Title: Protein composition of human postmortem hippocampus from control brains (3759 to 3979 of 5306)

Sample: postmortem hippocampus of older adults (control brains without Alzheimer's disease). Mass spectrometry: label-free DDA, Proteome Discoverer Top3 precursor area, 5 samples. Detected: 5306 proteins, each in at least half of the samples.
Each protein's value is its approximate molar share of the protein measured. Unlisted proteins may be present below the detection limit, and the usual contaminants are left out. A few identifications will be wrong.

gene,protein,amount (ppm)
SQOR,"Sulfide:quinone oxidoreductase, mitochondrial",11
GFOD1,Glucose-fructose oxidoreductase domain-containing protein 1,11
PTPRG,Receptor-type tyrosine-protein phosphatase gamma,11
WDR41,WD repeat-containing protein 41,11
GPRIN3,G protein-regulated inducer of neurite outgrowth 3,11
DNAJC10,DnaJ homolog subfamily C member 10,11
RLBP1,Retinaldehyde-binding protein 1,11
APIP,Methylthioribulose-1-phosphate dehydratase,11
SCYL2,SCY1-like protein 2,11
CDKL5,Cyclin-dependent kinase-like 5,11
SNRPF,Small nuclear ribonucleoprotein F,11
SON,Protein SON,11
AJAP1,Adherens junction-associated protein 1,11
ABLIM3,Actin-binding LIM protein 3,11
AGTPBP1,Cytosolic carboxypeptidase 1,11
SLC39A7,Zinc transporter SLC39A7,11
HDHD5,Haloacid dehalogenase-like hydrolase domain-containing 5,11
MBOAT2,Membrane-bound glycerophospholipid O-acyltransferase 2,11
C9,Complement component C9,11
API5,Apoptosis inhibitor 5,11
PHC2,Polyhomeotic-like protein 2,11
LRRC75A,Leucine-rich repeat-containing protein 75A,11
RPS6KA1,Ribosomal protein S6 kinase alpha-1,11
MTA2,Metastasis-associated protein MTA2,11
HDAC2,Histone deacetylase 2,11
SAFB2,Scaffold attachment factor B2,11
LPCAT2,Lysophosphatidylcholine acyltransferase 2,11
MTIF3,"Translation initiation factor IF-3, mitochondrial",11
GBA1,Lysosomal acid glucosylceramidase,11
ARAP1,"Arf-GAP with Rho-GAP domain, ANK repeat and PH domain-containing protein 1",11
PIPSL,Putative PIP5K1A and PSMD4-like protein,11
LSM8,U6 snRNA-associated Sm-like protein LSm8,11
STX18,Syntaxin-18,11
RBM39,RNA-binding protein 39,11
LYRM2,LYR motif-containing protein 2,11
IGF2R,Cation-independent mannose-6-phosphate receptor,11
STARD7,"StAR-related lipid transfer protein 7, mitochondrial",11
MPDZ,Multiple PDZ domain protein,11
RP2,Protein XRP2,11
FBXO7,F-box only protein 7,11
DHRS4,Dehydrogenase/reductase SDR family member 4,11
C2orf72,Uncharacterized protein C2orf72,11
ADGRG1,Adhesion G-protein coupled receptor G1,11
PGS1,"CDP-diacylglycerol--glycerol-3-phosphate 3-phosphatidyltransferase, mitochondrial",11
ELMOD1,ELMO domain-containing protein 1,11
INSR,Insulin receptor,11
FMC1,Protein FMC1 homolog,11
KLHL22,Kelch-like protein 22,11
BCL2L13,Bcl-2-like protein 13,11
CELF1,CUGBP Elav-like family member 1,11
GLRX3,Glutaredoxin-3,11
TMEM121B,Transmembrane protein 121B,11
SNAPIN,SNARE-associated protein Snapin,11
WDR54,WD repeat-containing protein 54,10
STARD10,START domain-containing protein 10,10
ARMC8,Armadillo repeat-containing protein 8,10
AIFM3,Apoptosis-inducing factor 3,10
UBFD1,Ubiquitin domain-containing protein UBFD1,10
RNMT,mRNA cap guanine-N(7) methyltransferase,10
ARRB2,Beta-arrestin-2,10
OSBPL6,Oxysterol-binding protein-related protein 6,10
MRPL21,Large ribosomal subunit protein bL21m,10
SCD,Stearoyl-CoA desaturase,10
PCM1,Pericentriolar material 1 protein,10
TECPR2,Tectonin beta-propeller repeat-containing protein 2,10
SRA1,Steroid receptor RNA activator 1,10
MAP3K10,Mitogen-activated protein kinase kinase kinase 10,10
ARC,Activity-regulated cytoskeleton-associated protein,10
BTF3L4,Transcription factor BTF3 homolog 4,10
SCFD2,Sec1 family domain-containing protein 2,10
MRPL9,Large ribosomal subunit protein bL9m,10
RASA4B,Ras GTPase-activating protein 4B,10
MRPL46,Large ribosomal subunit protein mL46,10
TPM2,Tropomyosin beta chain,10
ITGB8,Integrin beta-8,10
DPY19L3,Protein C-mannosyl-transferase DPY19L3,10
CNTNAP4,Contactin-associated protein-like 4,10
ANXA6,Annexin A6,10
PNMA1,Paraneoplastic antigen Ma1,10
MRPL49,Large ribosomal subunit protein mL49,10
NOP58,Nucleolar protein 58,10
MTMR10,Myotubularin-related protein 10,10
MRPL16,Large ribosomal subunit protein uL16m,10
FBXL20,F-box/LRR-repeat protein 20,10
ITM2C,Integral membrane protein 2C,10
ABCB10,"ATP-binding cassette sub-family B member 10, mitochondrial",10
CORO6,Coronin-6,10
SCIN,Scinderin,10
JCHAIN,Immunoglobulin J chain,10
ZFYVE19,Abscission/NoCut checkpoint regulator,10
CPOX,"Oxygen-dependent coproporphyrinogen-III oxidase, mitochondrial",10
FBXO45,F-box/SPRY domain-containing protein 1,10
ERBB4,Receptor tyrosine-protein kinase erbB-4,10
CRACD,Capping protein-inhibiting regulator of actin dynamics,10
FTO,Alpha-ketoglutarate-dependent dioxygenase FTO,10
PNMA6F,Paraneoplastic antigen Ma6F,10
NEK7,Serine/threonine-protein kinase Nek7,10
JAKMIP3,Janus kinase and microtubule-interacting protein 3,10
CDS1,Phosphatidate cytidylyltransferase 1,10
TMEM97,Sigma intracellular receptor 2,10
DNM2,Dynamin-2,10
RUFY2,RUN and FYVE domain-containing protein 2,10
STK11,Serine/threonine-protein kinase STK11,10
YIF1B,Protein YIF1B,9.9
SLC9A7,Sodium/hydrogen exchanger 7,9.9
AMOT,Angiomotin,9.9
TCAF1,TRPM8 channel-associated factor 1,9.9
EPB41L2,Band 4.1-like protein 2,9.9
AGTRAP,Type-1 angiotensin II receptor-associated protein,9.9
CTIF,CBP80/20-dependent translation initiation factor,9.9
LMNA,Prelamin-A/C,9.9
ARMCX3,Armadillo repeat-containing X-linked protein 3,9.9
AKAP10,"A-kinase anchor protein 10, mitochondrial",9.9
UNC119B,Protein unc-119 homolog B,9.8
SERPINF1,Pigment epithelium-derived factor,9.8
CABP1,Calcium-binding protein 1,9.8
KXD1,KxDL motif-containing protein 1,9.8
GNA12,Guanine nucleotide-binding protein subunit alpha-12,9.8
NT5C3B,7-methylguanosine phosphate-specific 5'-nucleotidase,9.8
ENSA,Alpha-endosulfine,9.8
PLXDC2,Plexin domain-containing protein 2,9.8
MRPL20,Large ribosomal subunit protein bL20m,9.8
TMEFF1,Tomoregulin-1,9.8
SLC14A1,Urea transporter 1,9.8
ADA,Adenosine deaminase,9.8
FERMT3,Fermitin family homolog 3,9.7
OXA1L,Mitochondrial inner membrane protein OXA1L,9.7
PRPF31,U4/U6 small nuclear ribonucleoprotein Prp31,9.7
GRK3,G protein-coupled receptor kinase 3,9.7
SEC11C,Signal peptidase complex catalytic subunit SEC11C,9.7
SRR,Serine racemase,9.7
USP31,Ubiquitin carboxyl-terminal hydrolase 31,9.7
ENPP2,Autotaxin,9.7
RTN2,Reticulon-2,9.7
MRPL53,Large ribosomal subunit protein mL53,9.7
UNC5C,Netrin receptor UNC5C,9.7
MRM3,"rRNA methyltransferase 3, mitochondrial",9.7
GABRA4,Gamma-aminobutyric acid receptor subunit alpha-4,9.6
GSPT2,Eukaryotic peptide chain release factor GTP-binding subunit ERF3B,9.6
CHMP3,Charged multivesicular body protein 3,9.6
HCN4,Potassium/sodium hyperpolarization-activated cyclic nucleotide-gated channel 4,9.6
GGACT,Gamma-glutamylaminecyclotransferase,9.6
CERS6,Ceramide synthase 6,9.6
TMCC2,Transmembrane and coiled-coil domains protein 2,9.6
ADCY5,Adenylate cyclase type 5,9.6
PIN4,Peptidyl-prolyl cis-trans isomerase NIMA-interacting 4,9.6
GPAA1,GPI-anchor transamidase component GPAA1,9.6
RPAP1,RNA polymerase II-associated protein 1,9.6
TRAF2,TNF receptor-associated factor 2,9.6
ANKMY2,Ankyrin repeat and MYND domain-containing protein 2,9.6
TBRG4,FAST kinase domain-containing protein 4,9.6
TOR1A,Torsin-1A,9.6
DHCR24,Delta(24)-sterol reductase,9.5
PSEN1,Presenilin-1,9.5
VKORC1,Vitamin K epoxide reductase complex subunit 1,9.5
CCDC32,Coiled-coil domain-containing protein 32,9.5
CSNK1G1,Casein kinase I isoform gamma-1,9.5
ZC3H15,Zinc finger CCCH domain-containing protein 15,9.5
OAS3,2'-5'-oligoadenylate synthase 3,9.5
HLA-DRB1,"HLA class II histocompatibility antigen, DRB1 beta chain",9.4
SZRD1,SUZ RNA-binding domain-containing,9.4
ARHGEF10L,Rho guanine nucleotide exchange factor 10-like protein,9.4
CWC15,Spliceosome-associated protein CWC15 homolog,9.4
MID1,E3 ubiquitin-protein ligase Midline-1,9.4
TIMM10,Mitochondrial import inner membrane translocase subunit Tim10,9.4
OSBPL11,Oxysterol-binding protein-related protein 11,9.4
ZDHHC5,Palmitoyltransferase ZDHHC5,9.4
FAM3C,Protein FAM3C,9.4
STRADA,STE20-related kinase adapter protein alpha,9.4
MPO,Myeloperoxidase,9.4
SPOCK1,Testican-1,9.4
ZPR1,Zinc finger protein ZPR1,9.4
PSMD14,26S proteasome non-ATPase regulatory subunit 14,9.4
JCAD,Junctional cadherin 5-associated protein,9.4
UBE4B,Ubiquitin conjugation factor E4 B,9.3
LUC7L,Putative RNA-binding protein Luc7-like 1,9.3
EIF3H,Eukaryotic translation initiation factor 3 subunit H,9.3
PLXND1,Plexin-D1,9.3
NLGN4X,"Neuroligin-4, X-linked",9.3
CCDC50,Coiled-coil domain-containing protein 50,9.3
CRPPA,D-ribitol-5-phosphate cytidylyltransferase,9.3
KIF21A,Kinesin-like protein KIF21A,9.3
EMP2,Epithelial membrane protein 2,9.3
CAB39L,Calcium-binding protein 39-like,9.3
SGCD,Delta-sarcoglycan,9.3
EBAG9,Receptor-binding cancer antigen expressed on SiSo cells,9.3
DEK,Protein DEK,9.2
TRAPPC13,Trafficking protein particle complex subunit 13,9.2
CDC34,Ubiquitin-conjugating enzyme E2 R1,9.2
RBM17,Splicing factor 45,9.2
MRPL35,Large ribosomal subunit protein bL35m,9.2
FAM234B,Protein FAM234B,9.2
RMC1,Regulator of MON1-CCZ1 complex,9.2
SH3GLB2,Endophilin-B2,9.2
DHTKD1,2-oxoadipate dehydrogenase complex component E1,9.2
SSRP1,FACT complex subunit SSRP1,9.2
CLEC16A,Protein CLEC16A,9.2
EPB42,Protein 4.2,9.2
RPS15,Small ribosomal subunit protein uS19,9.2
MAP2K5,Dual specificity mitogen-activated protein kinase kinase 5,9.1
GCHFR,GTP cyclohydrolase 1 feedback regulatory protein,9.1
FNTB,Protein farnesyltransferase subunit beta,9.1
HSPA13,Heat shock 70 kDa protein 13,9.1
CDC23,Cell division cycle protein 23 homolog,9.1
GLYR1,Cytokine-like nuclear factor N-PAC,9.1
BLTP3B,Bridge-like lipid transfer protein family member 3B,9.1
SLIT1,Slit homolog 1 protein,9.1
NAT14,Probable N-acetyltransferase 14,9.1
MICAL1,[F-actin]-monooxygenase MICAL1,9.1
FBXW9,F-box/WD repeat-containing protein 9,9.1
CRYZL1,Quinone oxidoreductase-like protein 1,9.1
STX8,Syntaxin-8,9.1
SPATS2L,SPATS2-like protein,9
FAM91A1,Protein FAM91A1,9
KCTD21,BTB/POZ domain-containing protein KCTD21,9
AGA,N(4)-(beta-N-acetylglucosaminyl)-L-asparaginase,9
SDC2,Syndecan-2,9
PAWR,PRKC apoptosis WT1 regulator protein,9
TAF15,TATA-binding protein-associated factor 2N,9
GGT5,Glutathione hydrolase 5 proenzyme,9
EML1,Echinoderm microtubule-associated protein-like 1,9